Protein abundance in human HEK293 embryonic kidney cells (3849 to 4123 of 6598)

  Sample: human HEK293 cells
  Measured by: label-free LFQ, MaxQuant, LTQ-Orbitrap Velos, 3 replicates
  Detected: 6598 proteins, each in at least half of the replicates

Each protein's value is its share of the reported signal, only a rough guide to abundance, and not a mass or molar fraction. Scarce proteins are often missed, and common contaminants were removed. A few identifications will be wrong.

rank	gene_name	description	share (ppm)
3849	CAMSAP3	Calmodulin-regulated spectrin-associated protein 3	25
3850	SLC39A14	Metal cation symporter ZIP14	25
3851	TUT4	Terminal uridylyltransferase 4	25
3852	NFKB2	Nuclear factor NF-kappa-B p100 subunit	25
3853	NIBAN1	Protein Niban 1	25
3854	TRIP12	E3 ubiquitin-protein ligase TRIP12	25
3855	TADA3	Transcriptional adapter 3	25
3856	MRPL48	Large ribosomal subunit protein mL48	25
3857	CASP6	Caspase-6	25
3858	CLSPN	Claspin	25
3859	C11orf68	UPF0696 protein C11orf68	25
3860	SEPTIN10	Septin-10	25
3861	MRPL10	Large ribosomal subunit protein uL10m	25
3862	LENG8	Leukocyte receptor cluster member 8	25
3863	REPS1	RalBP1-associated Eps domain-containing protein 1	25
3864	MAGT1	Dolichyl-diphosphooligosaccharide--protein glycosyltransferase subunit MAGT1	25
3865	BPHL	Serine hydrolase BPHL	25
3866	SLC2A1	Solute carrier family 2, facilitated glucose transporter member 1	25
3867	SLC5A6	Sodium-dependent multivitamin transporter	25
3868	USP25	Ubiquitin carboxyl-terminal hydrolase 25	25
3869	SNAPIN	SNARE-associated protein Snapin	25
3870	NCOA7	Nuclear receptor coactivator 7	25
3871	SDHD	Succinate dehydrogenase [ubiquinone] cytochrome b small subunit, mitochondrial	25
3872	RALGAPA1	Ral GTPase-activating protein subunit alpha-1	25
3873	SLC30A1	Proton-coupled zinc antiporter SLC30A1	24
3874	ABCB6	ATP-binding cassette sub-family B member 6	24
3875	DCLK2	Serine/threonine-protein kinase DCLK2	24
3876	SLC25A21	Mitochondrial 2-oxodicarboxylate carrier	24
3877	PARG	Poly(ADP-ribose) glycohydrolase	24
3878	TIMM29	Mitochondrial import inner membrane translocase subunit Tim29	24
3879	EPB41L1	Band 4.1-like protein 1	24
3880	DDX59	Probable ATP-dependent RNA helicase DDX59	24
3881	COA3	Cytochrome c oxidase assembly factor 3 homolog, mitochondrial	24
3882	STK11IP	Serine/threonine-protein kinase 11-interacting protein	24
3883	KLHDC4	Kelch domain-containing protein 4	24
3884	FARP2	FERM, ARHGEF and pleckstrin domain-containing protein 2	24
3885	FBXL12	F-box/LRR-repeat protein 12	24
3886	PNO1	RNA-binding protein PNO1	24
3887	DNAJC6	Auxilin	24
3888	SPECC1	Cytospin-B	24
3889	FAM136A	Protein FAM136A	24
3890	IBTK	Inhibitor of Bruton tyrosine kinase	24
3891	MAP3K7	Mitogen-activated protein kinase kinase kinase 7	24
3892	BRD9	Bromodomain-containing protein 9	24
3893	ZCCHC3	Zinc finger CCHC domain-containing protein 3	24
3894	FOXRED1	FAD-dependent oxidoreductase domain-containing protein 1	24
3895	ZBTB7A	Zinc finger and BTB domain-containing protein 7A	24
3896	SLC6A15	Sodium-dependent neutral amino acid transporter B(0)AT2	24
3897	NCOR2	Nuclear receptor corepressor 2	24
3898	COA6	Cytochrome c oxidase assembly factor 6 homolog	24
3899	WWOX	WW domain-containing oxidoreductase	24
3900	KLC3	Kinesin light chain 3	24
3901	MBD4	Methyl-CpG-binding domain protein 4	24
3902	DNAJB4	DnaJ homolog subfamily B member 4	24
3903	SMYD5	Protein-lysine N-trimethyltransferase SMYD5	24
3904	ZYG11B	Protein zyg-11 homolog B	24
3905	COPS7A	COP9 signalosome complex subunit 7a	24
3906	METTL13	eEF1A lysine and N-terminal methyltransferase	24
3907	DDX28	Probable ATP-dependent RNA helicase DDX28	24
3908	M6PR	Cation-dependent mannose-6-phosphate receptor	24
3909	MAGI3	Membrane-associated guanylate kinase, WW and PDZ domain-containing protein 3	24
3910	DPH2	2-(3-amino-3-carboxypropyl)histidine synthase subunit 2	24
3911	UGT8	2-hydroxyacylsphingosine 1-beta-galactosyltransferase	24
3912	UNC119	Protein unc-119 homolog A	24
3913	HIRA	Protein HIRA	24
3914	TMEM87B	Transmembrane protein 87B	24
3915	IFT74	Intraflagellar transport protein 74 homolog	24
3916	ANAPC10	Anaphase-promoting complex subunit 10	24
3917	SMPD4	Sphingomyelin phosphodiesterase 4	24
3918	SUCLG1	Succinate--CoA ligase [ADP/GDP-forming] subunit alpha, mitochondrial	24
3919	PRKAB2	5'-AMP-activated protein kinase subunit beta-2	24
3920	SLC30A9	Proton-coupled zinc antiporter SLC30A9, mitochondrial	24
3921	SRC	Proto-oncogene tyrosine-protein kinase Src	24
3922	CARHSP1	Calcium-regulated heat-stable protein 1	24
3923	HMGA1	High mobility group protein HMG-I/HMG-Y	23
3924	SYNJ1	Synaptojanin-1	23
3925	AP3S1	AP-3 complex subunit sigma-1	23
3926	CAP2	Adenylyl cyclase-associated protein 2	23
3927	PI4K2A	Phosphatidylinositol 4-kinase type 2-alpha	23
3928	MSRB2	Methionine-R-sulfoxide reductase B2, mitochondrial	23
3929	TRAPPC12	Trafficking protein particle complex subunit 12	23
3930	DNAJC21	DnaJ homolog subfamily C member 21	23
3931	TRIM56	E3 ubiquitin-protein ligase TRIM56	23
3932	DPY30	Protein dpy-30 homolog	23
3933	COMMD8	COMM domain-containing protein 8	23
3934	WIPF2	WAS/WASL-interacting protein family member 2	23
3935	ORC2	Origin recognition complex subunit 2	23
3936	POLE3	DNA polymerase epsilon subunit 3	23
3937	IRGQ	Immunity-related GTPase family Q protein	23
3938	ERBIN	Erbin	23
3939	NHERF2	Na(+)/H(+) exchange regulatory cofactor NHE-RF2	23
3940	FAM241A	Uncharacterized protein FAM241A	23
3941	PDK3	[Pyruvate dehydrogenase (acetyl-transferring)] kinase isozyme 3, mitochondrial	23
3942	ENDOD1	Endonuclease domain-containing 1 protein	23
3943	LSM7	U6 snRNA-associated Sm-like protein LSm7	23
3944	TMEM109	Voltage-gated monoatomic cation channel TMEM109	23
3945	TSEN2	tRNA-splicing endonuclease subunit Sen2	23
3946	EIF4ENIF1	Eukaryotic translation initiation factor 4E transporter	23
3947	GMPPB	Mannose-1-phosphate guanylyltransferase catalytic subunit beta	23
3948	RILPL1	RILP-like protein 1	23
3949	BABAM2	BRISC and BRCA1-A complex member 2	23
3950	NIT1	Deaminated glutathione amidase	23
3951	MED4	Mediator of RNA polymerase II transcription subunit 4	23
3952	RAI1	Retinoic acid-induced protein 1	23
3953	TSEN15	tRNA-splicing endonuclease subunit Sen15	23
3954	FTSJ1	tRNA (cytidine(32)/guanosine(34)-2'-O)-methyltransferase	23
3955	PDCD2L	Programmed cell death protein 2-like	23
3956	STXBP5	Syntaxin-binding protein 5	23
3957	EIF4EBP1	Eukaryotic translation initiation factor 4E-binding protein 1	23
3958	LMCD1	LIM and cysteine-rich domains protein 1	23
3959	BID	BH3-interacting domain death agonist	23
3960	MAP3K2	Mitogen-activated protein kinase kinase kinase 2	23
3961	GDAP1	Ganglioside-induced differentiation-associated protein 1	23
3962	RCCD1	RCC1 domain-containing protein 1	23
3963	FUCA1	Tissue alpha-L-fucosidase	23
3964	FAH	Fumarylacetoacetase	23
3965	NCAM1	Neural cell adhesion molecule 1	23
3966	ZNFX1	NFX1-type zinc finger-containing protein 1	23
3967	STX7	Syntaxin-7	23
3968	RAP1A	Ras-related protein Rap-1A	23
3969	CHMP2A	Charged multivesicular body protein 2a	23
3970	KDM8	Bifunctional peptidase and arginyl-hydroxylase JMJD5	23
3971	ARID3B	AT-rich interactive domain-containing protein 3B	23
3972	NAA20	N-alpha-acetyltransferase 20	23
3973	FNBP4	Formin-binding protein 4	23
3974	RAB12	Ras-related protein Rab-12	23
3975	LGALS1	Galectin-1	23
3976	CTU2	Cytoplasmic tRNA 2-thiolation protein 2	23
3977	VPS26B	Vacuolar protein sorting-associated protein 26B	23
3978	ACOT8	Acyl-coenzyme A thioesterase 8	23
3979	RFXANK	DNA-binding protein RFXANK	23
3980	TCF20	Transcription factor 20	23
3981	RMND5A	E3 ubiquitin-protein transferase RMND5A	23
3982	NSUN4	5-cytosine rRNA methyltransferase NSUN4	23
3983	PBX1	Pre-B-cell leukemia transcription factor 1	22
3984	NR2F2	COUP transcription factor 2	22
3985	CEP170B	Centrosomal protein of 170 kDa protein B	22
3986	DNAAF5	Dynein axonemal assembly factor 5	22
3987	FAM118B	Protein FAM118B	22
3988	STEAP3	Metalloreductase STEAP3	22
3989	COMMD10	COMM domain-containing protein 10	22
3990	PIAS1	E3 SUMO-protein ligase PIAS1	22
3991	BCL7A	B-cell CLL/lymphoma 7 protein family member A	22
3992	NXT1	NTF2-related export protein 1	22
3993	MBLAC2	Acyl-coenzyme A thioesterase MBLAC2	22
3994	RBFOX2	RNA binding protein fox-1 homolog 2	22
3995	RTN4IP1	NAD(P)H oxidoreductase RTN4IP1, mitochondrial	22
3996	DPY19L1	Protein C-mannosyl-transferase DPY19L1	22
3997	OTUD7B	OTU domain-containing protein 7B	22
3998	BOD1L1	Biorientation of chromosomes in cell division protein 1-like 1	22
3999	ALAD	Delta-aminolevulinic acid dehydratase	22
4000	DYNLL1	Dynein light chain 1, cytoplasmic	22
4001	INPP5D	Phosphatidylinositol 3,4,5-trisphosphate 5-phosphatase 1	22
4002	LIN7C	Protein lin-7 homolog C	22
4003	MPDU1	Mannose-P-dolichol utilization defect 1 protein	22
4004	CENPU	Centromere protein U	22
4005	LSM8	U6 snRNA-associated Sm-like protein LSm8	22
4006	SCRN3	Secernin-3	22
4007	ALG13	UDP-N-acetylglucosamine transferase subunit ALG13	22
4008	EIPR1	EARP and GARP complex-interacting protein 1	22
4009	SLC4A7	Sodium bicarbonate cotransporter 3	22
4010	DROSHA	Ribonuclease 3	22
4011	JAGN1	Protein jagunal homolog 1	22
4012	WAC	WW domain-containing adapter protein with coiled-coil	22
4013	ITPRID2	Protein ITPRID2	22
4014	MAP9	Microtubule-associated protein 9	22
4015	PDK1	[Pyruvate dehydrogenase (acetyl-transferring)] kinase isozyme 1, mitochondrial	22
4016	PSMD9	26S proteasome non-ATPase regulatory subunit 9	22
4017	RNF14	E3 ubiquitin-protein ligase RNF14	22
4018	TRABD	TraB domain-containing protein	22
4019	SREK1	Splicing regulatory glutamine/lysine-rich protein 1	22
4020	PPIG	Peptidyl-prolyl cis-trans isomerase G	22
4021	GPATCH4	G patch domain-containing protein 4	22
4022	NAPRT	Nicotinate phosphoribosyltransferase	22
4023	AURKB	Aurora kinase B	22
4024	VPS52	Vacuolar protein sorting-associated protein 52 homolog	22
4025	MTCH1	Mitochondrial carrier homolog 1	22
4026	SLC30A7	Zinc transporter 7	22
4027	NSA2	Ribosome biogenesis protein NSA2 homolog	22
4028	RAD23A	UV excision repair protein RAD23 homolog A	22
4029	ALG10/ALG10B	Dol-P-Glc:Glc(2)Man(9)GlcNAc(2)-PP-Dol alpha-1,2-glucosyltransferase	22
4030	HBS1L	HBS1-like protein	22
4031	TDRD7	Tudor domain-containing protein 7	22
4032	NHP2	H/ACA ribonucleoprotein complex subunit 2	22
4033	NANP	N-acylneuraminate-9-phosphatase	22
4034	SLC25A19	Mitochondrial thiamine pyrophosphate carrier	22
4035	SFXN4	Sideroflexin-4	22
4036	DNMT3A	DNA (cytosine-5)-methyltransferase 3A	22
4037	FBXO11	F-box only protein 11	22
4038	TRAF2	TNF receptor-associated factor 2	22
4039	PSMG3	Proteasome assembly chaperone 3	22
4040	PDCD7	Programmed cell death protein 7	21
4041	TRIM32	E3 ubiquitin-protein ligase TRIM32	21
4042	MLLT1	Protein ENL	21
4043	OFD1	Centriole and centriolar satellite protein OFD1	21
4044	AFF4	AF4/FMR2 family member 4	21
4045	TRIM4	E3 ubiquitin-protein ligase TRIM4	21
4046	MORC2	ATPase MORC2	21
4047	SCAMP1	Secretory carrier-associated membrane protein 1	21
4048	EIF1AD	Probable RNA-binding protein EIF1AD	21
4049	PPM1H	Protein phosphatase 1H	21
4050	SFXN3	Sideroflexin-3	21
4051	KDM4B	Lysine-specific demethylase 4B	21
4052	SESN2	Sestrin-2	21
4053	RAB5B	Ras-related protein Rab-5B	21
4054	PLCD1	1-phosphatidylinositol 4,5-bisphosphate phosphodiesterase delta-1	21
4055	MAP2K7	Dual specificity mitogen-activated protein kinase kinase 7	21
4056	ACOT13	Acyl-coenzyme A thioesterase 13	21
4057	SEC24D	Protein transport protein Sec24D	21
4058	URGCP	Up-regulator of cell proliferation	21
4059	ERGIC1	Endoplasmic reticulum-Golgi intermediate compartment protein 1	21
4060	RWDD4	RWD domain-containing protein 4	21
4061	MARCHF5	E3 ubiquitin-protein ligase MARCHF5	21
4062	GPN3	GPN-loop GTPase 3	21
4063	GIT1	ARF GTPase-activating protein GIT1	21
4064	UACA	Uveal autoantigen with coiled-coil domains and ankyrin repeats	21
4065	ALDH4A1	Delta-1-pyrroline-5-carboxylate dehydrogenase, mitochondrial	21
4066	ANAPC2	Anaphase-promoting complex subunit 2	21
4067	CRYZL1	Quinone oxidoreductase-like protein 1	21
4068	VARS2	Valine--tRNA ligase, mitochondrial	21
4069	MVP	Major vault protein	21
4070	CAPG	Macrophage-capping protein	21
4071	LIG4	DNA ligase 4	21
4072	GNPDA2	Glucosamine-6-phosphate deaminase 2	21
4073	ATL1	Atlastin-1	21
4074	PEX14	Peroxisomal membrane protein PEX14	21
4075	APOBEC3F	DNA dC->dU-editing enzyme APOBEC-3F	21
4076	ORC1	Origin recognition complex subunit 1	21
4077	DNAJC17	DnaJ homolog subfamily C member 17	21
4078	CARMIL1	F-actin-uncapping protein LRRC16A	21
4079	CCDC88C	Protein Daple	21
4080	AP3M2	AP-3 complex subunit mu-2	21
4081	EAPP	E2F-associated phosphoprotein	21
4082	MEA1	Male-enhanced antigen 1	21
4083	LARP4B	La-related protein 4B	21
4084	ARNT	Aryl hydrocarbon receptor nuclear translocator	21
4085	HPS3	BLOC-2 complex member HPS3	21
4086	TAF5L	TAF5-like RNA polymerase II p300/CBP-associated factor-associated factor 65 kDa subunit 5L	21
4087	MEAK7	MTOR-associated protein MEAK7	21
4088	EML1	Echinoderm microtubule-associated protein-like 1	21
4089	UBAC2	Ubiquitin-associated domain-containing protein 2	21
4090	SCAF1	Splicing factor, arginine/serine-rich 19	21
4091	THNSL1	Threonine synthase-like 1	21
4092	IRF2BP2	Interferon regulatory factor 2-binding protein 2	21
4093	GLTP	Glycolipid transfer protein	21
4094	XPO6	Exportin-6	21
4095	TAF7	Transcription initiation factor TFIID subunit 7	21
4096	TAMM41	Phosphatidate cytidylyltransferase, mitochondrial	21
4097	SMYD2	N-lysine methyltransferase SMYD2	21
4098	RABEP2	Rab GTPase-binding effector protein 2	21
4099	CTSZ	Cathepsin Z	21
4100	ZNF384	Zinc finger protein 384	20
4101	KAT2A	Histone acetyltransferase KAT2A	20
4102	PON2	Serum paraoxonase/arylesterase 2	20
4103	PAK4	Serine/threonine-protein kinase PAK 4	20
4104	PAN2	PAN2-PAN3 deadenylation complex catalytic subunit PAN2	20
4105	FBXO30	F-box only protein 30	20
4106	RFTN1	Raftlin	20
4107	GLCE	D-glucuronyl C5-epimerase	20
4108	HINT3	Adenosine 5'-monophosphoramidase HINT3	20
4109	CUTC	Copper homeostasis protein cutC homolog	20
4110	SLC7A1	High affinity cationic amino acid transporter 1	20
4111	MAP7D1	MAP7 domain-containing protein 1	20
4112	DOP1B	Protein DOP1B	20
4113	TUBGCP4	Gamma-tubulin complex component 4	20
4114	WASHC1/WASH3P	WASH complex subunit 1	20
4115	INTS9	Integrator complex subunit 9	20
4116	RALGAPB	Ral GTPase-activating protein subunit beta	20
4117	H1-4	Histone H1.4	20
4118	POLR2I	DNA-directed RNA polymerase II subunit RPB9	20
4119	RAB2B	Ras-related protein Rab-2B	20
4120	ACTR10	Actin-related protein 10	20
4121	PDCL	Phosducin-like protein	20
4122	PINX1	PIN2/TERF1-interacting telomerase inhibitor 1	20
4123	SHC1	SHC-transforming protein 1	20